== B2R941, cDNA, FLJ94198, highly similar to Homo sapiens carboxypeptidase A3 (mast cell) (CPA3), mRNA, Homo sapiens ==

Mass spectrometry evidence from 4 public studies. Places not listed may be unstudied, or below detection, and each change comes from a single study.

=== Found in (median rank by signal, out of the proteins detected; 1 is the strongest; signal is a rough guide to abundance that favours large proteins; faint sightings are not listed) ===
• mitral valve — #510 of 780 (1 study)
• craniopharyngioma — #1500 of 5300 (1 study)

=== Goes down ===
• triple-negative breast tumor vs matched adjacent non-tumor tissue [surgically resected breast tissue from patients with triple-negative breast cancer]: 3.4x (n=9)

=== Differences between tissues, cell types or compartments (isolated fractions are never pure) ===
• blood vessels vs alveoli [laser-microdissected formalin-fixed paraffin-embedded lung sections from people with idiopathic pulmonary fibrosis]: 4.4x higher (n=3)